# At1g23130 – At1g23130/T26J12_10, Arabidopsis thaliana [AT1G23130]

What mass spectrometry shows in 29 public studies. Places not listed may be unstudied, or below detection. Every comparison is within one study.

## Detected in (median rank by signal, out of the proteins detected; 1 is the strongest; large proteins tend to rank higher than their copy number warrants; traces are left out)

* shoot [#1500 of 6100 (2 studies, 990 to 2100)]
* rosette [#1400 of 3800 (3 studies, 1100 to 2000)]
* seedling [#1600 of 4800 (8 studies, middle half 1300 to 1900)]
* leaf [#1200 of 2800 (7 studies, 280 to 1500)]
* whole plant [#1700 of 4800 (4 studies, 1100 to 2400)]
* seedling (Arabidopsis thaliana with Actinacidiphila bryophytorum) [#1500 of 2400 (1 study)]
* root [#2700 of 7600 (3 studies, 1600 to 3000)]
* seedling (Arabidopsis thaliana with Actinacidiphila cocklensis) [#1500 of 2400 (1 study)]
* leaf epidermis [#2000 of 3700 (1 study)]

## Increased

* rosette leaves of hydroponically grown Arabidopsis thaliana Col-0 plants; iron deficiency vs control: 1.6x (n=4)
* leaves of Arabidopsis thaliana plants; hypk-1 mutant vs wild type: 1.6x (n=3)
* leaves of Arabidopsis thaliana plants; hypk-3 mutant vs wild type: 1.7x (n=3)
* roots of Arabidopsis thaliana Col-0 seedlings; 300 mM mannitol vs control, 24 h: 2.2x (n=4)
* Arabidopsis thaliana Col-0 plants; carbon starvation vs control with carbon: 3.7x (n=4)
* Arabidopsis thaliana plants; carbon starvation vs control with carbon, in atg5 knockout: 3x (n=4)
* Arabidopsis thaliana plants; nitrogen starvation vs control with nitrogen, in atg5 knockout: 1.6x (n=4)
* Arabidopsis thaliana plants; carbon starvation vs control with carbon, in atg7 knockout: 2.9x (n=4); this study has 3 more such comparisons

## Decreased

* leaves of mature rosette of Arabidopsis thaliana; ciaf1-1 mutant vs wild type Col-0: 1.3x (n=2)
* whole Arabidopsis thaliana plants; var1-1 mutant vs wild type, at 22 °C: 1.9x (n=3)

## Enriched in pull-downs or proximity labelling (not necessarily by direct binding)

* streptavidin pull-downs from 7-day-old Arabidopsis thaliana seedlings expressing TurboID-Venus-ROP6 vs streptavidin pull-downs from 7-day-old Arabidopsis thaliana seedlings expressing TurboID-YFP; TurboID-ROP6 pull-down vs TurboID-YFP alone, both mock-treated: quantified only in ROP6 mock (n=3)
* streptavidin pull-downs from 7-day-old Arabidopsis thaliana seedlings expressing TurboID-Venus-ROP6 vs streptavidin pull-downs from 7-day-old Arabidopsis thaliana seedlings expressing TurboID-YFP; TurboID-ROP6 pull-down vs TurboID-YFP alone, both IAA-treated: 3.3x (n=3)